Pseudomonas aeruginosa algC – Phosphomannomutase/phosphoglucomutase

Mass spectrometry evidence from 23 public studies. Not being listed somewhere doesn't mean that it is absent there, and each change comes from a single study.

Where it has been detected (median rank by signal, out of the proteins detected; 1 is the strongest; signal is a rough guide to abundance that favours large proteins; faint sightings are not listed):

  cultured cells (Pseudomonas aeruginosa with Pseudomonas phage WCHPA-P1) [rank 210 of 3400 (1 study)]
  cultured cells [rank 250 of 2600 (18 studies, middle half 200 to 400)]
  cultured cells (Pseudomonas aeruginosa with Pseudomonas phage phiKZ) [rank 350 of 3000 (2 studies, 290 to 410)]
  intracellular in epithelial cells (Pseudomonas aeruginosa with Homo sapiens) [rank 760 of 4200 (1 study)]
  pellicle biofilm [rank 980 of 1800 (1 study)]

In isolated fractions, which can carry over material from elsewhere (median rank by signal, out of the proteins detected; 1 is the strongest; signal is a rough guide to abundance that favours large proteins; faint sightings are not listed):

  cultured cells, cell surface [rank 190 of 930 (1 study)]
  cultured cells, membranes [rank 380 of 3600 (1 study)]
  cultured cells, soluble fraction [rank 400 of 2200 (1 study)]

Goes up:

  carbenicillin (4 h) vs untreated 4 h control, in Pseudomonas aeruginosa clinical isolate LESB58 grown in cation-adjusted Mueller-Hinton broth: 1.5x (n=4)